== Proteins of human HepG2 liver cancer cells after in-cell cross-linking with DSS-loaded nanoparticles (rows 1–252 of 2772) ==

Human HepG2 liver cancer cells were incubated for 6 h with PLGA nanoparticles carrying the amine-reactive cross-linker disuccinimidyl suberate (DSS) and coated with the cationic lipid DDAB to steer them to mitochondria; control cells received blank control nanoparticles. Whole cells were then lysed and digested, so this list covers the cross-linked cellular proteome rather than a purified mitochondrial fraction.

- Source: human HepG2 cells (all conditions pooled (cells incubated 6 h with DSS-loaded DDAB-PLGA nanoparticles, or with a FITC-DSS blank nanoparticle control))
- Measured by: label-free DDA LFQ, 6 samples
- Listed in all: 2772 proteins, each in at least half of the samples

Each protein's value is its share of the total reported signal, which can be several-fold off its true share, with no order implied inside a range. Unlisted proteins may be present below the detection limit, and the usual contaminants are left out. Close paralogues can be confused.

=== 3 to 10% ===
- ACTG1

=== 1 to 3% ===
- CPS1
- GAPDH
- H2AC6/H2AC25/H2AC4
- H2BC12/H2BC12L
- H3C15
- H4C1
- HSPD1
- KRT7
- KRT8
- NPM1
- TUBA1B
- TUBB
- VIM

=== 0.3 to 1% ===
- ACTN4
- ALPP
- ANXA2/ANXA2P2
- ATP5F1A
- ATP5F1B
- CANX
- CLTC
- CSE1L
- DDX54
- EEF1A1/EEF1A1P5
- EEF2
- ENO1
- FLNA
- H1-4
- HNRNPA1/HNRNPA1L2
- HNRNPA2B1
- HNRNPC
- HNRNPK
- HNRNPM
- HNRNPU
- HSP90AB1
- HSP90B1
- HSPA5
- HSPA8
- HSPA9
- KRT18
- LDHA
- LMNA
- MYH9
- NCL
- P4HB
- PDIA3
- PKM
- PLEC
- PPIA
- PRKDC
- RRM1
- SLC25A5
- SLC3A2
- TFRC
- TKT
- YWHAZ

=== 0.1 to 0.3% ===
- ACADVL
- ACTC1/ACTA1/ACTA2/…
- AHNAK
- ALDOA
- ANXA5
- ATP1A1
- BASP1
- CALR
- CCT2
- CCT3
- CCT4
- CCT5
- CCT7
- CCT8
- CFL1
- CKAP4
- CS
- DDX17
- DDX21
- DDX39B
- DDX3X/DDX3Y
- DHX9
- DYNC1H1
- EEF1D
- EEF1G
- EIF4A1
- EPRS1
- FASN
- FLNB
- GANAB
- GOT2
- H2BC11
- HNRNPA3
- HNRNPH1
- HNRNPL
- HNRNPR
- HSP90AA1
- HSPA1B/HSPA1A
- HSPB1
- HSPE1
- ILF2
- ILF3
- IQGAP1
- ISG15
- KPNB1
- LDHB
- LGALS1
- LMNB1
- LRPPRC
- MATR3
- MDH2
- MSN
- NME2/NME2P1
- NNT
- NONO
- PABPC1
- PARP1
- PCBP2
- PDIA4
- PDIA6
- PFN1
- PGK1
- PHB1
- PHB2
- PPIB
- PRDX1
- PRDX6
- PRKCSH
- PTBP1
- RACK1
- RAN
- RBMX
- RHOG
- RPL13
- RPL15
- RPL18
- RPL3
- RPL4
- RPL6
- RPL7
- RPL7A
- RPLP0/RPLP0P6
- RPLP2
- RPN1
- RPS18
- RPS2
- RPS27A/UBA52/UBB/…
- RPS3
- RPS3A
- RPS4X
- RPS5
- RPS7
- RPS8
- RPS9
- RPSA
- SDHA
- SERPINH1
- SET/SETSIP
- SFPQ
- SHMT2
- SNRNP200
- SPTAN1
- SPTBN1
- TCP1
- TPI1
- TPR
- TRIM28
- TUBB4B
- TUFM
- TXNDC5
- VCP
- VDAC1
- VDAC2
- XPO1
- XRCC5
- XRCC6
- YWHAE

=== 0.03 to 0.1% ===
- ACLY
- ACSL3
- ACTN1
- ANXA1
- ARF4
- ATP2A2
- BSG
- CALU
- CCT6A
- CD44
- DDOST
- DDX5
- DHX15
- FBL
- FSCN1
- FUBP1
- GPI
- H2AX
- H2AZ2/H2AZ1
- HADHA
- HLA-A
- HNRNPAB
- HNRNPD
- HNRNPH3
- HSD17B10
- HYOU1
- ITGB1
- JUP
- KHSRP
- LAMP1
- LRRC59
- MACROH2A1
- MCM3
- MCM7
- MT-CO2
- MYL6
- MYOF
- NOP56
- NUMA1
- OASL
- PCBP1
- PLS3
- PPP1CB
- PRDX3
- PRDX4
- PRPF8
- PSAP
- RAB7A
- RPL11
- RPL12
- RPL13A
- RPL14
- RPL18A
- RPL23
- RPL30
- RPL5
- RPL9
- RPN2
- RPS11
- RPS12
- RPS13
- RPS15A
- RPS16
- RPS19
- RPS6
- RRBP1
- RSL1D1
- SF3B1
- SF3B3
- SLC25A3
- SLC7A5
- SRSF1
- STOM
- TARS1
- TOP2A
- TPM3
- TRAP1
- UBA1
- UQCRC2

Histones, cytoplasmic actin, tubulins and the epithelial keratins 8 and 18 lead the list, as expected for a whole-cell lysate. Carbamoyl-phosphate synthase 1, the first enzyme of the urea cycle, ranks near the top together with mitochondrial HSP60 and ATP synthase subunits, consistent with the liver origin of the line. DSS modifies lysines, so protein amounts estimated from these cross-linked samples may be distorted for some proteins. Values are each protein's share of total intensity, not absolute amounts. The six runs are triplicate injections of two samples, not independent replicates.